SNAP29 (Synaptosomal-associated protein 29) in Homo sapiens [O95721] (entries 1 to 233 of 701)

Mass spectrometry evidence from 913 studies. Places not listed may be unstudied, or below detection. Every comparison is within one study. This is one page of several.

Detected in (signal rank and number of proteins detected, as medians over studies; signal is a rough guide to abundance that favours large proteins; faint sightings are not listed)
H460 cells | no. 460 of 6500 (1 study)
K562 cells | no. 670 of 6000 (22 studies, middle half 560 to 950)
platelets | no. 610 of 3500 (5 studies, 480 to 1100)
RERF-LC-KJ cells | no. 620 of 3300 (1 study)
soleus muscle | no. 760 of 4700 (2 studies, 470 to 1000)
A431 cells | no. 1100 of 7900 (3 studies, 980 to 1900)
VL-17A cells | no. 1000 of 6100 (1 study)
iPSC-derived dopaminergic neurons | no. 1300 of 8800 (1 study)
AC16 cells | no. 1100 of 6500 (2 studies)
chorionic villus | no. 390 of 680 (1 study)
foreskin fibroblasts | no. 1300 of 7200 (1 study)
blood platelets | no. 780 of 2600 (4 studies, 350 to 1600)
SNU-C5 cells (Homo sapiens with Escherichia coli) | no. 1500 of 9100 (1 study)
NCI-H1975 cells | no. 1500 of 7900 (1 study)
LX-2 cells | no. 1400 of 7300 (2 studies, 1400 to 1500)
SNU-C5 cells | no. 1500 of 8000 (1 study)
HCC1937 cells | no. 1100 of 4100 (1 study)
CaOV3 cells | no. 1200 of 5000 (1 study)
OVCAR-8 cells | no. 1400 of 6300 (2 studies, 630 to 2100)
lymphoma cell lines | no. 1700 of 9100 (1 study)
HMC3 cells | no. 1700 of 8100 (2 studies, 1600 to 1700)
prefrontal cortex | no. 1700 of 8500 (1 study)
fibroblasts (Homo sapiens with Murine respirovirus) | no. 1600 of 7300 (1 study)
BeWo b30 cells | no. 1200 of 4000 (1 study)
pancreatic cancer cell lines | no. 1100 of 3500 (1 study)
AC16 cells (Homo sapiens with Severe acute respiratory syndrome coronavirus 2) | no. 1300 of 4400 (1 study)
T-ALL cells | no. 1700 of 7500 (1 study)
Flp-In 293 cells | no. 1700 of 7700 (1 study)
BJ-5ta cells | no. 1600 of 6400 (1 study)
OCI-Ly1 cells | no. 1800 of 7900 (1 study)
motor cortex | no. 1100 of 3000 (1 study)
melanoma tumor | no. 1000 of 2700 (1 study)
SNU-387 cells | no. 1600 of 6300 (2 studies, 1400 to 1900)
myotubes | no. 1400 of 4800 (1 study)
embryoid bodies | no. 1700 of 7200 (1 study)
Ishikawa cells | no. 1700 of 6800 (1 study)
skin organoid epidermis | no. 1700 of 7100 (1 study)
intestine | no. 960 of 2200 (1 study)
aortic smooth muscle cells | no. 1500 of 5300 (1 study)
MOLT-4 cells | no. 1500 of 5600 (2 studies, 1300 to 1800)
1BR3-hTERT cells | no. 1800 of 7400 (1 study)
cholangiocytes | no. 1800 of 7500 (1 study)
RC-K8 cells | no. 1900 of 7800 (1 study)
leukemic stem/progenitor cells | no. 1900 of 7800 (1 study)
HEK293 Flp-In cells | no. 1900 of 8400 (1 study)
double-positive cells | no. 1600 of 5800 (1 study)
A549-ACE2 cells (Homo sapiens with Severe acute respiratory syndrome coronavirus 2) | no. 1600 of 5700 (3 studies, 1600 to 2000)
SK-MEL-147 cells | no. 1900 of 8000 (1 study)
SQ20B cells | no. 1200 of 3200 (1 study)
HMy2.C1R cells | no. 1900 of 7700 (1 study)
ERα-CALUX cells | no. 1500 of 4700 (1 study)
MDA-MB-415 cells | no. 1400 of 4000 (1 study)
hematopoietic stem cells | no. 1300 of 3500 (1 study)
Huh7 cells (Homo sapiens with SARS coronavirus) | no. 1700 of 6500 (1 study)
testis | no. 1600 of 5700 (1 study)
pericytes (Homo sapiens with Severe acute respiratory syndrome coronavirus 2) | no. 1800 of 6500 (1 study)
ABC-1 cells | no. 1300 of 3300 (1 study)
cancer cell lines | no. 1800 of 6900 (2 studies, 1400 to 2300)
stratum corneum | no. 1300 of 3500 (1 study)
granulosa cells | no. 1700 of 5700 (1 study)
MFM223 and MDA-MB-231 cells | no. 1900 of 6900 (1 study)
mesenchymal stem cells | no. 1800 of 6300 (3 studies, 1800 to 2700)
cancer-associated fibroblasts | no. 1800 of 6700 (2 studies, 1300 to 2400)
GSC456 glioblastoma stem cells | no. 1900 of 7000 (1 study)
BLM cells | no. 2000 of 7700 (1 study)
neurons | no. 1700 of 5800 (1 study)
monocytes | no. 1300 of 3400 (2 studies, 1300 to 1400)
colon cancer cells | no. 1800 of 6100 (1 study)
HaCaT cells (Homo sapiens with Human alphaherpesvirus 1) | no. 1700 of 5800 (1 study)
KM12C cells | no. 1900 of 6800 (1 study)
451Lu cells | no. 1400 of 4000 (1 study)
SCC13 cells | no. 1500 of 4400 (1 study)
MV4-11 cells | no. 1800 of 6300 (6 studies, 1400 to 3000)
acute myeloid leukemia cells | no. 1500 of 4300 (1 study)
HFFF-TERT fibroblasts | no. 1900 of 6900 (2 studies, 1800 to 2100)
K029A cells | no. 1900 of 6600 (1 study)
renal proximal tubular epithelial cells (Homo sapiens with BK polyomavirus) | no. 2000 of 7500 (1 study)
kidney | no. 1500 of 4200 (2 studies, 1300 to 1700)
monocyte-derived macrophages | no. 1800 of 5700 (7 studies, 800 to 3800)
SET-2 cells | no. 1800 of 5900 (1 study)
A549-ACE2 cells (Homo sapiens with Severe acute respiratory syndrome-related coronavirus) | no. 1800 of 5700 (1 study)
HGEK-16 gingival keratinocytes (Homo sapiens with Aggregatibacter actinomycetemcomitans) | no. 1400 of 3300 (1 study)
pericytes (Homo sapiens with Human immunodeficiency virus 1 with Severe acute respiratory syndrome coronavirus 2) | no. 1900 of 6500 (1 study)
HFFF-TERT fibroblasts (Homo sapiens with Vaccinia virus) | no. 2000 of 6900 (2 studies, 1900 to 2100)
glioblastoma cells | no. 1900 of 6400 (5 studies, 1300 to 3300)
exocrine pancreas parenchyma | no. 1800 of 5900 (1 study)
U1 cells (Homo sapiens with Human immunodeficiency virus 1) | no. 1900 of 6400 (1 study)
SiHa cells (Homo sapiens with Human papillomavirus type 16) | no. 1500 of 3900 (1 study)
T47D cells | no. 1500 of 3800 (7 studies, 560 to 2400)
pancreatic stroma | no. 1700 of 5300 (1 study)
stem cell-derived islets | no. 1600 of 4700 (1 study)
dermal fibroblasts | no. 1800 of 5700 (9 studies, middle half 1800 to 2100)
A549 cells (Homo sapiens with Simian adenovirus Y25 with Severe acute respiratory syndrome coronavirus 2) | no. 1900 of 6400 (1 study)
THP-1 macrophages (Homo sapiens with Vaccinia virus) | no. 2000 of 7200 (1 study)
A549-ACE2 cells | no. 1800 of 5700 (3 studies, 1700 to 2000)
Jurkat cells | no. 2000 of 6500 (15 studies, middle half 1400 to 2700)
Flp-In T-REx 293 cells | no. 2200 of 8300 (1 study)
renal proximal tubular epithelial cells | no. 2100 of 7500 (1 study)
retinal pigment epithelium | no. 2100 of 7100 (1 study)
SK-OV-3 cells | no. 1400 of 3400 (6 studies, 330 to 2400)
CD4+ CAR-T cells | no. 1800 of 5100 (1 study)
microglia | no. 2100 of 7200 (1 study)
SW48 cells | no. 1400 of 3400 (1 study)
A2780 cells | no. 1900 of 6100 (4 studies, 1500 to 2500)
HEK293T cells | no. 1800 of 5500 (41 studies, middle half 1500 to 2300)
iPSC-derived midbrain dopaminergic neurons | no. 2000 of 6800 (2 studies, 1700 to 2300)
HGEK-16 gingival keratinocytes (Homo sapiens with Aggregatibacter aphrophilus with Aggregatibacter actinomycetemcomitans) | no. 1400 of 3300 (1 study)
fibroblasts (Homo sapiens with human cytomegalovirus) | no. 2000 of 6600 (1 study)
substantia nigra | no. 1800 of 5000 (2 studies, 1700 to 1800)
EGI-1 cells | no. 1900 of 5800 (1 study)
OV81.2 cells | no. 2100 of 7200 (1 study)
urothelial cells (Homo sapiens with BK polyomavirus) | no. 2200 of 7500 (1 study)
NB1 cells | no. 2300 of 8300 (2 studies, 2000 to 2500)
CD4+ T cells | no. 2200 of 7700 (2 studies, 1900 to 2500)
T cells | no. 1700 of 4400 (3 studies, 1400 to 1700)
SK-HEP-1 cells | no. 1500 of 3600 (1 study)
pancreatic duct-like organoids | no. 1800 of 5200 (2 studies, 1000 to 2600)
temporal cortex | no. 1700 of 4800 (2 studies)
T24 cells | no. 1700 of 4400 (4 studies, 470 to 2100)
Expi293F cells | no. 1500 of 3400 (1 study)
colon goblet cells | no. 2100 of 6800 (1 study)
RCC4 cells | no. 2000 of 6300 (1 study)
CD8+ CAR-T cells | no. 2000 of 6400 (1 study)
KBM-7 cells | no. 2200 of 7500 (1 study)
iPSC-derived macrophages | no. 1700 of 4500 (4 studies, 1500 to 3300)
HGEK-16 gingival keratinocytes (Homo sapiens with Aggregatibacter aphrophilus) | no. 1500 of 3300 (1 study)
JSQ-3 cells | no. 1500 of 3300 (1 study)
urothelial cells | no. 2200 of 7500 (1 study)
U937 cells | no. 2000 of 5800 (5 studies, 1200 to 3300)
entorhinal cortex | no. 1800 of 4800 (1 study)
HT-29 cells | no. 2200 of 7100 (6 studies, 780 to 3700)
SK-MEL-28 cells | no. 2700 of 11000 (1 study)
MM.1S cells | no. 1900 of 5600 (8 studies, middle half 1700 to 2300)
HUVEC | no. 2100 of 6500 (5 studies, 1500 to 3300)
Huh7 cells | no. 2200 of 7300 (10 studies, middle half 1700 to 3100)
premotor cortex | no. 1600 of 3700 (1 study)
synovial fibroblasts | no. 1700 of 4100 (2 studies, 440 to 2900)
MCF-7 cells | no. 2100 of 6400 (21 studies, middle half 1800 to 3000)
U2OS cells | no. 2100 of 6500 (14 studies, middle half 1700 to 2300)
Mast97 cells | no. 2500 of 8700 (1 study)
VCaP cells | no. 2100 of 6300 (2 studies, 2000 to 2200)
HGEK-16 gingival keratinocytes | no. 1500 of 3100 (1 study)
prostate tumor orthograft (Homo sapiens with Mus musculus) | no. 1400 of 2700 (1 study)
MD55A3 cells | no. 2300 of 7700 (1 study)
Purkinje cells | no. 1600 of 3400 (1 study)
HFFF2 cells (Homo sapiens with Human betaherpesvirus 5) | no. 2200 of 6800 (1 study)
pleura | no. 2000 of 5500 (1 study)
peripheral blood mononuclear cells | no. 2100 of 6100 (4 studies, 1200 to 3400)
iPSC-derived cardiomyocytes | no. 2200 of 6500 (3 studies, 1400 to 3600)
occipital artery | no. 1700 of 4200 (1 study)
induced hepatocytes | no. 2100 of 5900 (1 study)
neutrophils | no. 1700 of 3800 (2 studies, 200 to 3100)
MAST109 cells | no. 2500 of 8700 (1 study)
sperm | no. 1700 of 4000 (7 studies, 1400 to 3400)
tumor | no. 2100 of 6200 (1 study)
telencephalic organoids | no. 2100 of 5900 (1 study)
OVCAR-3 cells | no. 2500 of 8700 (2 studies, 2500 to 2600)
temporal artery | no. 1800 of 4200 (1 study)
brain microvascular endothelial cells | no. 1900 of 4900 (5 studies, 1600 to 2300)
1321N1 cells | no. 2800 of 11000 (1 study)
U-87 MG cells | no. 2300 of 7400 (3 studies, 1200 to 3100)
epidermis of skin equivalent | no. 1700 of 3700 (1 study)
mobilized peripheral blood CD34+ cells | no. 2500 of 8300 (1 study)
CD34+ hematopoietic stem/progenitor cells | no. 2300 of 7000 (1 study)
BT-549 cells | no. 2100 of 5900 (4 studies, 1000 to 2800)
lung microvascular endothelial cells | no. 1900 of 4600 (1 study)
NALM-6 cells | no. 2500 of 8100 (1 study)
hTERT RPE-1 cells | no. 2400 of 7800 (2 studies, 2400 to 2500)
OE19 cells | no. 1600 of 3200 (1 study)
low-grade serous ovarian carcinoma cell lines | no. 2000 of 5500 (1 study)
MelJuSo cells | no. 2300 of 6700 (1 study)
neural progenitor cells | no. 2400 of 7300 (3 studies, 2100 to 3200)
OMM2.5 cells | no. 1600 of 3400 (1 study)
prostate cancer organoids | no. 2400 of 7100 (1 study)
T-REx-293 cells | no. 2600 of 8900 (1 study)
mesangial cells | no. 2300 of 6800 (1 study)
H1299 cells | no. 2400 of 7300 (3 studies, 2000 to 2700)
heart | no. 1600 of 3100 (2 studies, 900 to 2200)
SW480 cells | no. 2400 of 6900 (7 studies, 1900 to 3000)
HFFF-TERT fibroblasts (Homo sapiens with Human betaherpesvirus 5) | no. 2400 of 7000 (2 studies, 2100 to 2600)
A549 cells | no. 2400 of 7100 (20 studies, middle half 2100 to 3400)
HEL92.1.7 cells | no. 2200 of 5800 (1 study)
AMO-1 cells | no. 1800 of 3900 (2 studies, 1200 to 2400)
trophoblast stem cells | no. 2000 of 5200 (2 studies, 1800 to 2300)
HUVEC-CS cells | no. 2200 of 5900 (1 study)
WM-266-4 cells | no. 1400 of 2500 (1 study)
DLD-1 cells | no. 2300 of 6600 (5 studies, 1200 to 3300)
SNU-423 cells | no. 2300 of 6600 (1 study)
iPSC-derived astrocytes (Homo sapiens with JC polyomavirus) | no. 2500 of 7600 (1 study)
KM12SM cells | no. 2300 of 6700 (1 study)
HFF-1 cells | no. 2000 of 4700 (4 studies, 1700 to 3100)
MEG-01 cells | no. 2500 of 7300 (2 studies, 1800 to 3100)
A1847 cells | no. 1900 of 4400 (1 study)
CA1 region of hippocampus | no. 2100 of 5300 (1 study)
HMEC-1 cells | no. 1700 of 3300 (1 study)
SKM-1 cells | no. 2200 of 6000 (1 study)
DU145 cells | no. 2300 of 6200 (2 studies, 2100 to 2500)
pericytes | no. 2300 of 6500 (1 study)
H1975 cells | no. 1600 of 3000 (1 study)
MCF10A cells | no. 2400 of 6800 (6 studies, 1700 to 2900)
SKOV3-IP1 cells | no. 2300 of 6300 (1 study)
hippocampus | no. 1900 of 4200 (3 studies, 1800 to 2100)
coronary artery endothelial cells | no. 2000 of 4700 (3 studies, 1500 to 2200)
MRC-5 cells | no. 2000 of 4700 (2 studies, 1800 to 2300)
SK-N-SH cells (Homo sapiens with Severe acute respiratory syndrome coronavirus 2) | no. 2000 of 4600 (1 study)
HAP1 cells | no. 2500 of 7100 (10 studies, middle half 2000 to 2900)
THP-1 cells | no. 2300 of 5900 (13 studies, middle half 2000 to 2900)
OV231 cells | no. 2500 of 7200 (1 study)
Huh7 xenograft tumor (Homo sapiens with Mus musculus) | no. 2000 of 4400 (1 study)
glioblastoma stem cells | no. 1700 of 3400 (1 study)
Panc-1 cells | no. 2400 of 6600 (5 studies, 2100 to 2800)
SK-N-BE(2)-C cells | no. 2000 of 4700 (1 study)
perirhinal cortex | no. 2100 of 4900 (1 study)
SH-SY5Y cells | no. 2600 of 7500 (12 studies, middle half 2300 to 3300)
SCC61 cells | no. 1700 of 3300 (1 study)
endothelial colony forming cells | no. 2700 of 8300 (1 study)
MDA-MB-468 cells | no. 2400 of 6700 (3 studies, 1500 to 2800)
Hep3B2.1-7 cells | no. 2400 of 6600 (1 study)
lung | no. 2500 of 7300 (4 studies, 2300 to 3200)
breast tumor | no. 2000 of 4600 (5 studies, 1600 to 2100)
EA.hy926 cells | no. 2700 of 7900 (2 studies, 2600 to 2800)
KCNR cells | no. 2800 of 8700 (1 study)
LNCaP cells | no. 2400 of 6100 (6 studies, 1200 to 4200)
skin fibroblasts | no. 2000 of 4300 (6 studies, 160 to 2300)
HaCaT cells | no. 2300 of 5800 (5 studies, 1800 to 3300)
cardiac endothelial cells | no. 2800 of 8400 (1 study)
KG-1a cells | no. 2300 of 6000 (1 study)
HEK293 cells | no. 2500 of 6800 (36 studies, middle half 2000 to 3000)
SD-1 cells | no. 2300 of 5700 (1 study)
SW1990 cells | no. 2500 of 7000 (1 study)
pancreatic neuroendocrine neoplasm | no. 2500 of 7000 (1 study)
Calu-3 cells (Homo sapiens with Severe acute respiratory syndrome coronavirus 2) | no. 2600 of 7400 (3 studies, 2500 to 3700)
skin-derived mast cells | no. 2000 of 4100 (1 study)